Idua Alpha-L-iduronidase, Mus musculus

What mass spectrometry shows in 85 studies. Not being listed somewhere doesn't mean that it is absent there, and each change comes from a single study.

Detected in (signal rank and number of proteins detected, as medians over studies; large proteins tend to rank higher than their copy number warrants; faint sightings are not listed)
MIN6 cells | rank 800 of 8300 (1 study)
splenic red pulp macrophages | rank 1700 of 6400 (1 study)
pericytes | rank 2000 of 5000 (1 study)
preosteoclasts | rank 2100 of 5600 (1 study)
cerebrospinal fluid | rank 1300 of 1900 (3 studies, 890 to 1500)
bone marrow-derived macrophages | rank 2500 of 6300 (6 studies, 1600 to 3700)
mast cells | rank 2800 of 6600 (1 study)
cultured microglia | rank 2900 of 7000 (1 study)
heart | rank 2700 of 6200 (2 studies, 1400 to 4000)
microglia | rank 3200 of 7400 (3 studies, 1600 to 4800)
CD8 T cells | rank 3200 of 6900 (3 studies, 2500 to 3300)
pancreatic islets | rank 3500 of 8400 (3 studies, 2600 to 4500)
RAW264.7 cells | rank 3000 of 5300 (3 studies, 1800 to 3100)
reprogrammed hepatocytes | rank 2500 of 3800 (1 study)
naive CD4+ T cells | rank 2500 of 3800 (1 study)
femur | rank 3200 of 6200 (1 study)
alveolar macrophages | rank 2600 of 4000 (1 study)
podocytes | rank 3600 of 7400 (1 study)
bone marrow | rank 3600 of 7600 (2 studies, 3500 to 3800)
ovary | rank 3800 of 7900 (1 study)
forearm bone | rank 3500 of 6400 (1 study)
lung neutrophils | rank 2800 of 4200 (1 study)
calvaria | rank 3000 of 4600 (1 study)
spinal cord macrophages | rank 4100 of 8400 (1 study)
pelvis | rank 3500 of 6100 (1 study)
peritoneal macrophages | rank 3800 of 6800 (1 study)
liver sinusoidal endothelial cells | rank 3700 of 6500 (1 study)
colon | rank 4400 of 8200 (2 studies, 3800 to 5000)
large intestine | rank 4200 of 7300 (1 study)
lung | rank 4600 of 8500 (4 studies, 3900 to 5500)
IMG microglial cells | rank 4500 of 7700 (2 studies, 3800 to 5200)
spleen | rank 4600 of 8200 (4 studies, 3400 to 5100)
visceral adipose tissue | rank 4900 of 8700 (1 study)
gonadal white adipocytes | rank 4500 of 7600 (1 study)
thoracic aorta | rank 4600 of 7900 (1 study)
blood myeloid cells | rank 4100 of 6000 (1 study)
bone marrow inflammatory monocytes | rank 4400 of 6700 (1 study)
liver | rank 4600 of 6800 (6 studies, 1900 to 5500)
subcutaneous adipose tissue | rank 5200 of 8700 (1 study)
brown adipose tissue | rank 5000 of 7900 (1 study)
Th2 cells | rank 4900 of 7100 (1 study)
embryonic fibroblasts | rank 5700 of 8800 (3 studies, 5500 to 5900)
testis | rank 5800 of 8900 (2 studies, 4400 to 7300)
dorsal root ganglion | rank 5800 of 8800 (2 studies, 5200 to 6400)
fibroblasts | rank 5600 of 7900 (1 study)
blood progenitor cells | rank 5700 of 8300 (1 study)

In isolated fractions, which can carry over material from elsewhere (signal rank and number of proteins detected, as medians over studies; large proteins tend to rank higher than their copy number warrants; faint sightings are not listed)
bone marrow, membranes | rank 1400 of 8900 (1 study)

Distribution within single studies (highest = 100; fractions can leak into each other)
cultured microglia 100, BV-2 cells 9, microglia 2

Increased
TLR9 ligand added vs none, in wild-type B cells stimulated with anti-IgM and anti-CD40, in splenic CD23+ B cells from mice, purified and stimulated in vitro: 1.9x (n=4)
TLR9 ligand added vs none, in Rock1 knockout B cells stimulated with anti-IgM and anti-CD40, in splenic CD23+ B cells from mice, purified and stimulated in vitro: 1.9x (n=4)
quizartinib (24 h) vs untreated, in mouse Ba/F3 cells expressing FLT3-ITD with the insertion in the juxtamembrane domain: 1.9x (n=4)
Ctu1 knockout vs control, both with 50 nM rapamycin, in mouse EPP2 pancreatic cancer cells with doxycycline-induced Cas9: 1.5x (n=5)
CMTR1 conditional knockout (Emx1-Cre) vs wild type, in hippocampus of 10-week-old male mice: 1.4x (n=4)
liver-specific Uox knockout vs control, in kidney of mice with hepatocyte-specific Uox deletion and control mice: quantified only in Uox cko (n=6)
APP NL-G-F knock-in vs wild type, 12 months old, in CD11b-positive microglia isolated from cerebrum of mice: quantified only in APP-KI 12 mo (n=3)
zileuton vs vehicle gel, both with imiquimod, in back skin of adult mice: 1.9x (n=6)
cligosiban vs vehicle gel, both with imiquimod, in back skin of adult mice: 1.8x (n=6)
anti-IL-17RA antibody vs vehicle gel, both with imiquimod, in back skin of adult mice: 1.7x (n=6)

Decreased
trametinib plus nintedanib (7 days) vs untreated, in secreted proteins in concentrated culture supernatant of mouse 9091 pancreatic cancer cells: 1.7x (n=3)
anti-CD40 (40 h) vs naive, in B cells purified from lymph nodes of adult C57BL/6 mice: quantified only in naive (n=3)
anti-CD40 + IL-4 (40 h) vs naive, in B cells purified from lymph nodes of adult C57BL/6 mice: 2x (n=3)
anti-IgM + anti-CD40 (40 h) vs naive, in B cells purified from lymph nodes of adult C57BL/6 mice: quantified only in naive (n=3)
FOXK1 overexpression vs empty vector, both activated with CD3/CD28 for 48 h, in primary CD4+ T cells from mice transduced with a Foxk1 vector vs primary CD4+ T cells from mice transduced with an empty vector: 1.6x (n=4)
CD3/CD28 activation for 24 h vs non-stimulated, empty vector, in primary CD4+ T cells from mice transduced with an empty vector: 2x (n=4)
CD3/CD28 activation for 48 h vs non-stimulated, empty vector, in primary CD4+ T cells from mice transduced with an empty vector: 1.6x (n=4)
CD3/CD28 stimulation for 48 h vs not stimulated, Foxk1 knockout, in CD8+ T cells from wild-type mice: 10x (n=4)
wild-type C. rodentium-attached cells (6 dpi) vs uninfected, in EpCAM+ colonic epithelial cells sorted from distal colon of C57BL/6 mice: 1.6x (n=3)
LPS (24 h) vs untreated, in wild type cells, in immortalized adult-derived mouse microglial (IMG) cells: 1.6x (n=3)
extracellular Kdo2-lipid A (1 ng/mL, 24 h) vs untreated, in immortalized bone-marrow-derived macrophages from mice: 3.6x (n=3)
4 weeks vs 1 week of age, in kidney of C57BL/6J mice: 1.6x (n=10)
Neisseria OMVs (50 µg/mL, 24 h) vs PBS, in mouse macrophages in culture: 2.1x (n=3)
BB94 vs DMSO, in conditioned medium of cultured pancreatic cancer cells derived from KPCP mouse tumors: 1.9x (n=3)

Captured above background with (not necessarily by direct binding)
LysoTag lysosome IP vs mock IP, wild-type VPS35, in anti-HA pull-downs from immortalized mouse embryonic fibroblasts: 46x (n=6)
LysoTag lysosome IP vs mock IP, VPS35 D620N, in anti-HA pull-downs from immortalized mouse embryonic fibroblasts: 80x (n=6)
LysoTag lysosome IP vs mock IP, in anti-HA pull-downs from homozygous VPS35 D620N knock-in mouse embryonic fibroblasts: 12x (n=6)
LysoTag (L+) lysosome IP vs control (L-) IP, in lysosome immunoprecipitates from liver of adult mice: 39x (n=3)